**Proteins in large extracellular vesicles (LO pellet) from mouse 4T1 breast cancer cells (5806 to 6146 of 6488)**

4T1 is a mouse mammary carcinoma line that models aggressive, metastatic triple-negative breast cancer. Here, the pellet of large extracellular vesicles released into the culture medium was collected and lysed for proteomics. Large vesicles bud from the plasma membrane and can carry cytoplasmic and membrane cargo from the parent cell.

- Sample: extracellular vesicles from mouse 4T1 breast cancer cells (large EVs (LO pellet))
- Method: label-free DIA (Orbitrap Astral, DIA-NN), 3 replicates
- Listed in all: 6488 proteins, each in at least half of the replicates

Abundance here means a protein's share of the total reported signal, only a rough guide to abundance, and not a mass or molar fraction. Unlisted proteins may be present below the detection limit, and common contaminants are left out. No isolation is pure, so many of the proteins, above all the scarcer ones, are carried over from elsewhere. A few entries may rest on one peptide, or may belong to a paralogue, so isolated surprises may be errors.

- Lrrc58 Leucine-rich repeat-containing protein 58 [Q3UGP9] | 3.9 ppm
- Smim20 Small integral membrane protein 20 [D3Z7Q2] | 3.9 ppm
- Slc45a4 Solute carrier family 45 member 4 [Q0P5V9] | 3.9 ppm
- Brd3 Bromodomain-containing protein 3 [Q8K2F0] | 3.9 ppm
- Arsg Arylsulfatase G [Q3TYD4] | 3.9 ppm
- Gmeb1 Glucocorticoid modulatory element-binding protein 1 [Q9JL60] | 3.9 ppm
- Phldb2 Pleckstrin homology-like domain family B member 2 [Q8K1N2] | 3.9 ppm
- Hus1 Checkpoint protein HUS1 [Q8BQY8] | 3.9 ppm
- Phc2 Polyhomeotic-like protein 2 [Q9QWH1] | 3.9 ppm
- Sult1b1 Sulfotransferase 1B1 [Q9QWG7] | 3.9 ppm
- Ncaph2 Condensin-2 complex subunit H2 [Q8BSP2] | 3.9 ppm
- Pak6 Serine/threonine-protein kinase PAK 6 [Q3ULB5] | 3.9 ppm
- Ahctf1 Protein ELYS [Q8CJF7] | 3.9 ppm
- Ccdc9 Coiled-coil domain-containing protein 9 [Q8VC31] | 3.9 ppm
- Nos2 Nitric oxide synthase, inducible [P29477] | 3.9 ppm
- Ptpn22 Tyrosine-protein phosphatase non-receptor type 22 [P29352] | 3.8 ppm
- Gtf3c2 General transcription factor 3C polypeptide 2 [Q8BL74] | 3.8 ppm
- Hdac10 Polyamine deacetylase HDAC10 [Q6P3E7] | 3.8 ppm
- Slc35a2 UDP-galactose translocator [Q9R0M8] | 3.8 ppm
- Traf3 TNF receptor-associated factor 3 [Q60803] | 3.8 ppm
- Dnajc1 DnaJ homolog subfamily C member 1 [Q61712] | 3.8 ppm
- Paat ATPase PAAT [Q9D2Q3] | 3.8 ppm
- Smad2 Mothers against decapentaplegic homolog 2 [Q62432] | 3.8 ppm
- Gabarap Gamma-aminobutyric acid receptor-associated protein [Q9DCD6] | 3.8 ppm
- Ajuba LIM domain-containing protein ajuba [Q91XC0] | 3.8 ppm
- Ndufaf6 NADH dehydrogenase (ubiquinone) complex I, assembly factor 6 [A2AIL4] | 3.8 ppm
- Utp6 U3 small nucleolar RNA-associated protein 6 homolog [Q8VCY6] | 3.8 ppm
- Dzip3 E3 ubiquitin-protein ligase DZIP3 [Q7TPV2] | 3.8 ppm
- Tmem102 Transmembrane protein 102 [Q3UPR7] | 3.8 ppm
- Yipf6 Protein YIPF6 [Q8BR70] | 3.8 ppm
- Smc6 Structural maintenance of chromosomes protein 6 [Q924W5] | 3.8 ppm
- Ankrd44 Serine/threonine-protein phosphatase 6 regulatory ankyrin repeat subunit B [B2RXR6] | 3.8 ppm
- B4galt3 Beta-1,4-galactosyltransferase 3 [Q91YY2] | 3.8 ppm
- Shb SH2 domain-containing adapter protein B [Q6PD21] | 3.8 ppm
- Cyp39a1 24-hydroxycholesterol 7-alpha-hydroxylase [Q9JKJ9] | 3.8 ppm
- Rprd2 Regulation of nuclear pre-mRNA domain-containing protein 2 [Q6NXI6] | 3.8 ppm
- Q99KU6 Bombesin receptor-activated protein C6orf89 homolog | 3.8 ppm
- Tnfaip8 Tumor necrosis factor alpha-induced protein 8 [Q921Z5] | 3.8 ppm
- Selenbp2 Selenium-binding protein 2 [Q63836] | 3.8 ppm
- Tpp1 Tripeptidyl-peptidase 1 [O89023] | 3.8 ppm
- Myorg Myogenesis-regulating glycosidase [Q69ZQ1] | 3.8 ppm
- Ylpm1 YLP motif-containing protein 1 [Q9R0I7] | 3.8 ppm
- Sash1 SAM and SH3 domain-containing protein 1 [P59808] | 3.8 ppm
- Pcmtd2 Protein-L-isoaspartate O-methyltransferase domain-containing protein 2 [Q8BHD8] | 3.8 ppm
- Orc3 Origin recognition complex subunit 3 [Q9JK30] | 3.7 ppm
- Golph3l Golgi phosphoprotein 3-like [Q8R088] | 3.7 ppm
- Vrk3 Serine/threonine-protein kinase VRK3 [Q8K3G5] | 3.7 ppm
- Dmac2 Distal membrane-arm assembly complex protein 2 [Q9D7K5] | 3.7 ppm
- Dgkd Diacylglycerol kinase delta [E9PUQ8] | 3.7 ppm
- Atf6b Cyclic AMP-dependent transcription factor ATF-6 beta [O35451] | 3.7 ppm
- Tcp11l2 T-complex protein 11-like protein 2 [Q8K1H7] | 3.7 ppm
- Klhl2 Kelch-like protein 2 [Q8JZP3] | 3.7 ppm
- Rngtt mRNA-capping enzyme [O55236] | 3.7 ppm
- Clcn7 H(+)/Cl(-) exchange transporter 7 [O70496] | 3.7 ppm
- Atg13 Autophagy-related protein 13 [Q91YI1] | 3.7 ppm
- Sirt5 NAD-dependent protein deacylase sirtuin-5, mitochondrial [Q8K2C6] | 3.7 ppm
- Tfb2m Dimethyladenosine transferase 2, mitochondrial [Q3TL26] | 3.7 ppm
- Nid1 Nidogen-1 [P10493] | 3.7 ppm
- Tspan1 Tetraspanin-1 [Q99J59] | 3.7 ppm
- Use1 Vesicle transport protein USE1 [Q9CQ56] | 3.7 ppm
- Tdp1 Tyrosyl-DNA phosphodiesterase 1 [Q8BJ37] | 3.7 ppm
- Nos1ap Carboxyl-terminal PDZ ligand of neuronal nitric oxide synthase protein [Q9D3A8] | 3.7 ppm
- Dipk1a Divergent protein kinase domain 1A [Q9D6I7] | 3.7 ppm
- Chaf1b Chromatin assembly factor 1 subunit B [Q9D0N7] | 3.7 ppm
- Chsy1 Chondroitin sulfate synthase 1 [Q6ZQ11] | 3.7 ppm
- Cnot6 CCR4-NOT transcription complex subunit 6 [Q8K3P5] | 3.6 ppm
- Riox1 Ribosomal oxygenase 1 [Q9JJF3] | 3.6 ppm
- Pisd Phosphatidylserine decarboxylase proenzyme, mitochondrial [Q8BSF4] | 3.6 ppm
- Gtpbp10 GTP-binding protein 10 [Q8K013] | 3.6 ppm
- Ulk2 Serine/threonine-protein kinase ULK2 [Q9QY01] | 3.6 ppm
- Kif3c Kinesin-like protein KIF3C [O35066] | 3.6 ppm
- Pdgfra Platelet-derived growth factor receptor alpha [P26618] | 3.6 ppm
- Slc35g1 Solute carrier family 35 member G1 [Q8BY79] | 3.6 ppm
- Tmem39b Transmembrane protein 39B [Q810L4] | 3.6 ppm
- Rtn4ip1 NAD(P)H oxidoreductase RTN4IP1, mitochondrial [Q924D0] | 3.6 ppm
- Fbxw8 F-box/WD repeat-containing protein 8 [Q8BIA4] | 3.6 ppm
- Haus7 HAUS augmin-like complex subunit 7 [Q8BKT8] | 3.6 ppm
- Chi3l1 Chitinase-3-like protein 1 [Q61362] | 3.6 ppm
- Sars2 Serine--tRNA ligase, mitochondrial [Q9JJL8] | 3.6 ppm
- Chchd1 Small ribosomal subunit protein mS37 [Q9CQA6] | 3.6 ppm
- Casd1 N-acetylneuraminate (7)9-O-acetyltransferase [Q7TN73] | 3.6 ppm
- Sord Sorbitol dehydrogenase [Q64442] | 3.6 ppm
- Tbcel Tubulin-specific chaperone cofactor E-like protein [Q8C5W3] | 3.6 ppm
- Alg14 UDP-N-acetylglucosamine transferase subunit ALG14 [Q9D081] | 3.6 ppm
- Ogfod1 Prolyl 3-hydroxylase OGFOD1 [Q3U0K8] | 3.6 ppm
- Slc39a1 Zinc transporter ZIP1 [Q9QZ03] | 3.6 ppm
- Lnx2 Ligand of Numb protein X 2 [Q91XL2] | 3.6 ppm
- Tcaf1 TRPM8 channel-associated factor 1 [Q8BNE1] | 3.6 ppm
- Srrm1 Serine/arginine repetitive matrix protein 1 [Q52KI8] | 3.6 ppm
- Rbm10 RNA-binding protein 10 [Q99KG3] | 3.6 ppm
- Samd4b Protein Smaug homolog 2 [Q80XS6] | 3.6 ppm
- Snx33 Sorting nexin-33 [Q4VAA7] | 3.6 ppm
- Usp34 Ubiquitin carboxyl-terminal hydrolase 34 [Q6ZQ93] | 3.6 ppm
- H2bc26 Histone H2B type 3-B [Q8CGP0] | 3.6 ppm
- Med8 Mediator of RNA polymerase II transcription subunit 8 [Q9D7W5] | 3.6 ppm
- Tor2a Torsin-2A [Q8R1J9] | 3.6 ppm
- Cox18 Cytochrome c oxidase assembly protein COX18, mitochondrial [Q8VC74] | 3.6 ppm
- Gcfc2 Intron Large complex component GCFC2 [Q8BKT3] | 3.5 ppm
- Ccdc120 Coiled-coil domain-containing protein 120 [A2AEV7] | 3.5 ppm
- Fanci Fanconi anemia group I protein homolog [Q8K368] | 3.5 ppm
- Fktn Ribitol-5-phosphate transferase FKTN [Q8R507] | 3.5 ppm
- Katna1 Katanin p60 ATPase-containing subunit A1 [Q9WV86] | 3.5 ppm
- Syt7 Synaptotagmin-7 [Q9R0N7] | 3.5 ppm
- Epb41l4a Band 4.1-like protein 4A [P52963] | 3.5 ppm
- Sapcd2 Suppressor APC domain-containing protein 2 [Q9D818] | 3.5 ppm
- Amacr Alpha-methylacyl-CoA racemase [O09174] | 3.5 ppm
- Vangl2 Vang-like protein 2 [Q91ZD4] | 3.5 ppm
- Fancb Fanconi anemia group B protein homolog [Q5XJY6] | 3.5 ppm
- Trim41 E3 ubiquitin-protein ligase TRIM41 [Q5NCC3] | 3.5 ppm
- Adam8 Disintegrin and metalloproteinase domain-containing protein 8 [Q05910] | 3.5 ppm
- Tfip11 Tuftelin-interacting protein 11 [Q9ERA6] | 3.5 ppm
- Chrnb1 Acetylcholine receptor subunit beta [P09690] | 3.5 ppm
- Sra1 Steroid receptor RNA activator 1 [Q80VJ2] | 3.5 ppm
- Ttc38 Tetratricopeptide repeat protein 38 [A3KMP2] | 3.5 ppm
- Ncor1 Nuclear receptor corepressor 1 [Q60974] | 3.5 ppm
- Tmem70 Transmembrane protein 70, mitochondrial [Q921N7] | 3.5 ppm
- Ddx31 ATP-dependent DNA helicase DDX31 [Q6NZQ2] | 3.5 ppm
- Tprn Taperin [A2AI08] | 3.5 ppm
- Ndst2 Bifunctional heparan sulfate N-deacetylase/N-sulfotransferase 2 [P52850] | 3.5 ppm
- Myo9a Unconventional myosin-IXa [Q8C170] | 3.5 ppm
- Traf4 TNF receptor-associated factor 4 [Q61382] | 3.5 ppm
- Btd Biotinidase [Q8CIF4] | 3.5 ppm
- Ccnc Cyclin-C [Q62447] | 3.4 ppm
- B4galt4 Beta-1,4-galactosyltransferase 4 [Q9JJ04] | 3.4 ppm
- Dipk2a Divergent protein kinase domain 2A [Q3USZ8] | 3.4 ppm
- Lipt1 Lipoyl amidotransferase LIPT1, mitochondrial [Q8VCM4] | 3.4 ppm
- Ube2f NEDD8-conjugating enzyme UBE2F [Q9CY34] | 3.4 ppm
- Tgs1 Trimethylguanosine synthase [Q923W1] | 3.4 ppm
- Slc25a45 Solute carrier family 25 member 45 [Q8CFJ7] | 3.4 ppm
- Utp23 rRNA-processing protein UTP23 homolog [Q9CX11] | 3.4 ppm
- Rrp7a Ribosomal RNA-processing protein 7 homolog A [Q9D1C9] | 3.4 ppm
- Slc43a2 Large neutral amino acids transporter small subunit 4 [Q8CGA3] | 3.4 ppm
- Dcxr L-xylulose reductase [Q91X52] | 3.4 ppm
- Mfsd3 Major facilitator superfamily domain-containing protein 3 [Q5U419] | 3.4 ppm
- Tnc Tenascin [Q80YX1] | 3.4 ppm
- C1ra Complement C1r-A subcomponent [Q8CG16] | 3.4 ppm
- Polr1d DNA-directed RNA polymerases I and III subunit RPAC2 [P97304] | 3.4 ppm
- Tgfb2 Transforming growth factor beta-2 proprotein [P27090] | 3.4 ppm
- Irak1 Interleukin-1 receptor-associated kinase 1 [Q62406] | 3.4 ppm
- Coro1a Coronin-1A [O89053] | 3.4 ppm
- Tmbim6 Bax inhibitor 1 [Q9D2C7] | 3.4 ppm
- Sema4d Semaphorin-4D [O09126] | 3.3 ppm
- Adgrg1 Adhesion G-protein coupled receptor G1 [Q8K209] | 3.3 ppm
- Pgr Progesterone receptor [Q00175] | 3.3 ppm
- Rbbp6 E3 ubiquitin-protein ligase RBBP6 [P97868] | 3.3 ppm
- Arfgef3 Brefeldin A-inhibited guanine nucleotide-exchange protein 3 [Q3UGY8] | 3.3 ppm
- Cyp4f14 Leukotriene-B4 omega-hydroxylase 3 [Q9EP75] | 3.3 ppm
- Sap130 Histone deacetylase complex subunit SAP130 [Q8BIH0] | 3.3 ppm
- Arap2 Arf-GAP with Rho-GAP domain, ANK repeat and PH domain-containing protein 2 [Q8BZ05] | 3.3 ppm
- Ccna2 Cyclin-A2 [P51943] | 3.3 ppm
- Tbc1d7 TBC1 domain family member 7 [Q9D0K0] | 3.3 ppm
- Dapk2 Death-associated protein kinase 2 [Q8VDF3] | 3.3 ppm
- Zranb2 Zinc finger Ran-binding domain-containing protein 2 [Q9R020] | 3.3 ppm
- Itprip Inositol 1,4,5-trisphosphate receptor-interacting protein [Q3TNL8] | 3.3 ppm
- Dnajc16 DnaJ homolog subfamily C member 16 [Q80TN4] | 3.3 ppm
- Spag5 Sperm-associated antigen 5 [Q7TME2] | 3.3 ppm
- Akap13 A-kinase anchor protein 13 [E9Q394] | 3.3 ppm
- Chpf Chondroitin sulfate synthase 2 [Q6IQX7] | 3.2 ppm
- Ppp1r37 Protein phosphatase 1 regulatory subunit 37 [Q8BKR5] | 3.2 ppm
- Hax1 HCLS1-associated protein X-1 [O35387] | 3.2 ppm
- Lypd3 Ly6/PLAUR domain-containing protein 3 [Q91YK8] | 3.2 ppm
- Exd2 Exonuclease 3'-5' domain-containing protein 2 [Q8VEG4] | 3.2 ppm
- Ccnl1 Cyclin-L1 [Q52KE7] | 3.2 ppm
- Mrpl42 Large ribosomal subunit protein mL42 [Q9CPV3] | 3.2 ppm
- Anapc13 Anaphase-promoting complex subunit 13 [Q8R034] | 3.2 ppm
- Prpf18 Pre-mRNA-splicing factor 18 [Q8BM39] | 3.2 ppm
- Clec2d C-type lectin domain family 2 member D [Q91V08] | 3.2 ppm
- Tmem168 Transmembrane protein 168 [Q91VX9] | 3.2 ppm
- Gprasp1 G-protein coupled receptor-associated sorting protein 1 [Q5U4C1] | 3.2 ppm
- Trmt1l tRNA (guanine(27)-N(2))-dimethyltransferase [A2RSY6] | 3.2 ppm
- Slc25a16 Solute carrier family 25 member 16 [Q8C0K5] | 3.2 ppm
- LRWD1 Leucine-rich repeat and WD repeat-containing protein 1 [Q8BUI3] | 3.2 ppm
- Gatb Glutamyl-tRNA(Gln) amidotransferase subunit B, mitochondrial [Q99JT1] | 3.2 ppm
- Jmjd8 JmjC domain-containing protein 8 [Q3TA59] | 3.2 ppm
- Q5EBG8 Uncharacterized protein C1orf50 homolog | 3.2 ppm
- Rnf220 E3 ubiquitin-protein ligase Rnf220 [Q6PDX6] | 3.2 ppm
- Ints2 Integrator complex subunit 2 [Q80UK8] | 3.2 ppm
- Klhl42 Kelch-like protein 42 [Q8BFQ9] | 3.2 ppm
- Rrn3 RNA polymerase I-specific transcription initiation factor RRN3 [B2RS91] | 3.2 ppm
- Plekhf1 Pleckstrin homology domain-containing family F member 1 [Q3TB82] | 3.2 ppm
- Cox11 Cytochrome c oxidase assembly protein COX11, mitochondrial [Q6P8I6] | 3.1 ppm
- Lurap1l Leucine rich adaptor protein 1-like [Q8K2P1] | 3.1 ppm
- Rnpepl1 Aminopeptidase RNPEPL1 [G5E872] | 3.1 ppm
- Cntfr Ciliary neurotrophic factor receptor subunit alpha [O88507] | 3.1 ppm
- Rin2 Ras and Rab interactor 2 [Q9D684] | 3.1 ppm
- Tab3 TGF-beta-activated kinase 1 and MAP3K7-binding protein 3 [Q571K4] | 3.1 ppm
- Tra2b Transformer-2 protein homolog beta [P62996] | 3.1 ppm
- Pole DNA polymerase epsilon catalytic subunit A [Q9WVF7] | 3.1 ppm
- Vnn1 Pantetheinase [Q9Z0K8] | 3.1 ppm
- Lrrc26 Leucine-rich repeat-containing protein 26 [Q91W20] | 3.1 ppm
- Syt8 Synaptotagmin-8 [Q9R0N6] | 3.1 ppm
- Taf5 Transcription initiation factor TFIID subunit 5 [Q8C092] | 3.1 ppm
- Dido1 Death-inducer obliterator 1 [Q8C9B9] | 3.1 ppm
- Ttc17 Tetratricopeptide repeat protein 17 [E9PVB5] | 3.1 ppm
- Phykpl 5-phosphohydroxy-L-lysine phospho-lyase [Q8R1K4] | 3.1 ppm
- Rnf141 RING finger protein 141 [Q99MB7] | 3.1 ppm
- Anpep Aminopeptidase N [P97449] | 3.1 ppm
- Mrps14 Small ribosomal subunit protein uS14m [Q9CR88] | 3.1 ppm
- Ftsj3 pre-rRNA 2'-O-ribose RNA methyltransferase FTSJ3 [Q9DBE9] | 3.1 ppm
- Cxcl16 C-X-C motif chemokine 16 [Q8BSU2] | 3 ppm
- Son Protein SON [Q9QX47] | 3 ppm
- Med13 Mediator of RNA polymerase II transcription subunit 13 [Q5SWW4] | 3 ppm
- Taf6l TAF6-like RNA polymerase II p300/CBP-associated factor-associated factor 65 kDa subunit 6L [Q8R2K4] | 3 ppm
- Sap30bp SAP30-binding protein [Q02614] | 3 ppm
- Tpst1 Protein-tyrosine sulfotransferase 1 [O70281] | 3 ppm
- Dus4l tRNA-dihydrouridine(20a/20b) synthase [NAD(P)+]-like [Q32M08] | 3 ppm
- Hace1 E3 ubiquitin-protein ligase HACE1 [Q3U0D9] | 3 ppm
- Nptx1 Neuronal pentraxin-1 [Q62443] | 3 ppm
- Mrpl14 Large ribosomal subunit protein uL14m [Q9D1I6] | 3 ppm
- Pex11a Peroxisomal membrane protein 11A [Q9Z211] | 3 ppm
- Dok1 Docking protein 1 [P97465] | 3 ppm
- Ackr3 Atypical chemokine receptor 3 [P56485] | 3 ppm
- Card10 Caspase recruitment domain-containing protein 10 [P58660] | 3 ppm
- Lpcat2 Lysophosphatidylcholine acyltransferase 2 [Q8BYI6] | 3 ppm
- Pbrm1 Protein polybromo-1 [Q8BSQ9] | 3 ppm
- Tuft1 Tuftelin [O08970] | 3 ppm
- Ehmt1 Histone-lysine N-methyltransferase EHMT1 [Q5DW34] | 3 ppm
- Col12a1 Collagen alpha-1(XII) chain [Q60847] | 3 ppm
- Pdp1 [Pyruvate dehydrogenase [acetyl-transferring]]-phosphatase 1, mitochondrial [Q3UV70] | 3 ppm
- Cxxc1 CXXC-type zinc finger protein 1 [Q9CWW7] | 3 ppm
- Sh3bp5l SH3 domain-binding protein 5-like [Q99LH9] | 2.9 ppm
- Ppp2r3d Serine/threonine-protein phosphatase 2A regulatory subunit B'' subunit delta [Q9Z176] | 2.9 ppm
- Myh4 Myosin-4 [Q5SX39] | 2.9 ppm
- Actr6 Actin-related protein 6 [Q9D864] | 2.9 ppm
- Rab20 Ras-related protein Rab-20 [P35295] | 2.9 ppm
- Mzt2 Mitotic-spindle organizing protein 2 [Q9CQ25] | 2.9 ppm
- Akap7 A-kinase anchor protein 7 isoform gamma [Q7TN79] | 2.9 ppm
- Prrg4 Transmembrane gamma-carboxyglutamic acid protein 4 [Q8BGN6] | 2.9 ppm
- Tgoln1 Trans-Golgi network integral membrane protein 1 [Q62313] | 2.9 ppm
- Setdb1 Histone-lysine N-methyltransferase SETDB1 [O88974] | 2.9 ppm
- Hdgfl2 Hepatoma-derived growth factor-related protein 2 [Q3UMU9] | 2.9 ppm
- Tgtp2 T-cell-specific guanine nucleotide triphosphate-binding protein 2 [Q3T9E4] | 2.9 ppm
- Vasn Vasorin [Q9CZT5] | 2.9 ppm
- Gxylt1 Glucoside xylosyltransferase 1 [Q3UHH8] | 2.9 ppm
- Pskh1 Serine/threonine-protein kinase H1 [Q91YA2] | 2.9 ppm
- Prpf39 Pre-mRNA-processing factor 39 [Q8K2Z2] | 2.9 ppm
- Rffl E3 ubiquitin-protein ligase rififylin [Q6ZQM0] | 2.9 ppm
- Ralgps2 Ras-specific guanine nucleotide-releasing factor RalGPS2 [Q9ERD6] | 2.9 ppm
- Rnf40 E3 ubiquitin-protein ligase BRE1B [Q3U319] | 2.9 ppm
- Scara3 Scavenger receptor class A member 3 [Q8C850] | 2.9 ppm
- Shpk Sedoheptulokinase [Q9D5J6] | 2.9 ppm
- Urgcp Up-regulator of cell proliferation [Q5NCI0] | 2.8 ppm
- Ube2t Ubiquitin-conjugating enzyme E2 T [Q9CQ37] | 2.8 ppm
- Tmem186 Transmembrane protein 186 [Q9CR76] | 2.8 ppm
- Uvrag UV radiation resistance-associated protein [Q8K245] | 2.8 ppm
- Adck1 AarF domain-containing protein kinase 1 [Q9D0L4] | 2.8 ppm
- Zmym2 Zinc finger MYM-type protein 2 [Q9CU65] | 2.8 ppm
- Zswim3 Zinc finger SWIM domain-containing protein 3 [Q8CFL8] | 2.8 ppm
- Bpgm Bisphosphoglycerate mutase [P15327] | 2.8 ppm
- Ncoa4 Nuclear receptor coactivator 4 [Q5U4H9] | 2.8 ppm
- Angel2 Protein angel homolog 2 [Q8K1C0] | 2.8 ppm
- Nsd3 Histone-lysine N-methyltransferase NSD3 [Q6P2L6] | 2.8 ppm
- Ncapd3 Condensin-2 complex subunit D3 [Q6ZQK0] | 2.8 ppm
- Ctif CBP80/20-dependent translation initiation factor [Q6PEE2] | 2.8 ppm
- Rbpms RNA-binding protein with multiple splicing [Q9WVB0] | 2.8 ppm
- Espl1 Separin [P60330] | 2.8 ppm
- Krr1 KRR1 small subunit processome component homolog [Q8BGA5] | 2.8 ppm
- Sh3rf1 E3 ubiquitin-protein ligase SH3RF1 [Q69ZI1] | 2.8 ppm
- Rpusd2 Pseudouridylate synthase RPUSD2 [Q149F1] | 2.8 ppm
- Ubb Polyubiquitin-B [P0CG49] | 2.8 ppm
- Usp28 Ubiquitin carboxyl-terminal hydrolase 28 [Q5I043] | 2.8 ppm
- Tnfaip8l1 Tumor necrosis factor alpha-induced protein 8-like protein 1 [Q8K288] | 2.8 ppm
- Jag2 Protein jagged-2 [Q9QYE5] | 2.8 ppm
- Brd7 Bromodomain-containing protein 7 [O88665] | 2.8 ppm
- Znf800 Zinc finger protein 800 [Q0VEE6] | 2.8 ppm
- Gvin1 Interferon-induced very large GTPase 1 [Q80SU7] | 2.7 ppm
- Serpina6 Corticosteroid-binding globulin [Q06770] | 2.7 ppm
- Tmem62 Transmembrane protein 62 [Q8BXJ9] | 2.7 ppm
- Bcl2l15 Bcl-2-like protein 15 [Q08ED0] | 2.7 ppm
- Zc3h18 Zinc finger CCCH domain-containing protein 18 [Q0P678] | 2.7 ppm
- Csgalnact1 Chondroitin sulfate N-acetylgalactosaminyltransferase 1 [Q8BJQ9] | 2.7 ppm
- Smap Small acidic protein [Q9R0P4] | 2.7 ppm
- Nprl2 GATOR1 complex protein NPRL2 [Q9WUE4] | 2.7 ppm
- Wapl Wings apart-like protein homolog [Q65Z40] | 2.7 ppm
- Gins4 DNA replication complex GINS protein SLD5 [Q99LZ3] | 2.7 ppm
- Tmf1 TATA element modulatory factor [B9EKI3] | 2.7 ppm
- Plpp6 Polyisoprenoid diphosphate/phosphate phosphohydrolase PLPP6 [Q9D4F2] | 2.7 ppm
- Oit3 Oncoprotein-induced transcript 3 protein [Q8R4V5] | 2.7 ppm
- Rnf139 E3 ubiquitin-protein ligase RNF139 [Q7TMV1] | 2.7 ppm
- Mix23 Protein MIX23 [Q8R3Q6] | 2.7 ppm
- Mis12 Protein MIS12 homolog [Q9CY25] | 2.7 ppm
- Fgd1 FYVE, RhoGEF and PH domain-containing protein 1 [P52734] | 2.7 ppm
- Gas2l1 GAS2-like protein 1 [Q8JZP9] | 2.7 ppm
- Atg101 Autophagy-related protein 101 [Q9D8Z6] | 2.7 ppm
- Arnt Aryl hydrocarbon receptor nuclear translocator [P53762] | 2.7 ppm
- Mocos Molybdenum cofactor sulfurase [Q14CH1] | 2.7 ppm
- Cdin1 CDAN1-interacting nuclease 1 [Q3U4G0] | 2.7 ppm
- Ric1 Guanine nucleotide exchange factor subunit RIC1 [Q69ZJ7] | 2.7 ppm
- Pdp2 [Pyruvate dehydrogenase [acetyl-transferring]]-phosphatase 2, mitochondrial [Q504M2] | 2.7 ppm
- Noct Nocturnin [O35710] | 2.7 ppm
- Gemin8 Gem-associated protein 8 [Q8BHE1] | 2.6 ppm
- Map2k5 Dual specificity mitogen-activated protein kinase kinase 5 [Q9WVS7] | 2.6 ppm
- Lpar6 Lysophosphatidic acid receptor 6 [Q8BMC0] | 2.6 ppm
- Nanp N-acylneuraminate-9-phosphatase [Q9CPT3] | 2.6 ppm
- Trappc14 Trafficking protein particle complex subunit 14 [Q3UTZ3] | 2.6 ppm
- Rad51b DNA repair protein RAD51 homolog 2 [O35719] | 2.6 ppm
- Pex11g Peroxisomal membrane protein 11C [Q6P6M5] | 2.6 ppm
- Tm7sf2 Delta(14)-sterol reductase TM7SF2 [Q71KT5] | 2.6 ppm
- Afap1l2 Actin filament-associated protein 1-like 2 [Q5DTU0] | 2.6 ppm
- Tnfrsf1a Tumor necrosis factor receptor superfamily member 1A [P25118] | 2.6 ppm
- Ttc9 Tetratricopeptide repeat protein 9A [Q3V038] | 2.6 ppm
- Ttc33 Tetratricopeptide repeat protein 33 [Q9D6K7] | 2.6 ppm
- Bcl2l1 Bcl-2-like protein 1 [Q64373] | 2.6 ppm
- Myo10 Unconventional myosin-X [F8VQB6] | 2.6 ppm
- Znf277 Zinc finger protein 277 [E9Q6D6] | 2.6 ppm
- Antxr1 Anthrax toxin receptor 1 [Q9CZ52] | 2.6 ppm
- Leng8 Leukocyte receptor cluster member 8 homolog [Q8CBY3] | 2.6 ppm
- Pxdc1 PX domain-containing protein 1 [Q8JZU6] | 2.6 ppm
- Unc119 Protein unc-119 homolog A [Q9Z2R6] | 2.6 ppm
- Ggt1 Glutathione hydrolase 1 proenzyme [Q60928] | 2.6 ppm
- Nufip2 FMR1-interacting protein NUFIP2 [Q5F2E7] | 2.6 ppm
- Pop5 Ribonuclease P/MRP protein subunit POP5 [Q9DB28] | 2.6 ppm
- Wwox WW domain-containing oxidoreductase [Q91WL8] | 2.6 ppm
- Kank1 KN motif and ankyrin repeat domains 1 [E9Q238] | 2.6 ppm
- Phf2 Lysine-specific demethylase PHF2 [Q9WTU0] | 2.6 ppm
- Igfals Insulin-like growth factor-binding protein complex acid labile subunit [P70389] | 2.6 ppm
- Glrx2 Glutaredoxin-2, mitochondrial [Q923X4] | 2.6 ppm
- Zdhhc1 Palmitoyltransferase ZDHHC1 [Q8R0N9] | 2.6 ppm
- Q9D9H8 Mitochondrial protein C2orf69 homolog | 2.6 ppm
- Mlh1 DNA mismatch repair protein Mlh1 [Q9JK91] | 2.6 ppm
- Rhobtb1 Rho-related BTB domain-containing protein 1 [Q9DAK3] | 2.6 ppm
- Wdr55 WD repeat-containing protein 55 [Q9CX97] | 2.5 ppm
- Nol10 Nucleolar protein 10 [Q5RJG1] | 2.5 ppm
- Fchsd2 F-BAR and double SH3 domains protein 2 [Q3USJ8] | 2.5 ppm
- Engase Cytosolic endo-beta-N-acetylglucosaminidase [Q8BX80] | 2.5 ppm
- Slc25a30 Kidney mitochondrial carrier protein 1 [Q9CR58] | 2.5 ppm
- Eva1c Protein eva-1 homolog C [P58659] | 2.5 ppm
- Aar2 Protein AAR2 homolog [Q9D2V5] | 2.5 ppm
- Znrf2 E3 ubiquitin-protein ligase ZNRF2 [Q71FD5] | 2.5 ppm
- Slc39a11 Zinc transporter ZIP11 [Q8BWY7] | 2.5 ppm
- Katnbl1 KATNB1-like protein 1 [Q9CWJ3] | 2.5 ppm
- Rbfa Putative ribosome-binding factor A, mitochondrial [Q6P3B9] | 2.5 ppm
- Phlda3 Pleckstrin homology-like domain family A member 3 [Q9WV95] | 2.5 ppm
- Dtx4 E3 ubiquitin-protein ligase DTX4 [Q6PDK8] | 2.5 ppm
- Suz12 Polycomb protein Suz12 [Q80U70] | 2.5 ppm
- Ube2s Ubiquitin-conjugating enzyme E2 S [Q921J4] | 2.5 ppm
- Akap1 A-kinase anchor protein 1, mitochondrial [O08715] | 2.4 ppm
- Chst12 Carbohydrate sulfotransferase 12 [Q99LL3] | 2.4 ppm
- Tmem68 DGAT1/2-independent enzyme synthesizing storage lipids [Q9D850] | 2.4 ppm
- Sdhaf2 Succinate dehydrogenase assembly factor 2, mitochondrial [Q8C6I2] | 2.4 ppm
- Tcf20 Transcription factor 20 [Q9EPQ8] | 2.4 ppm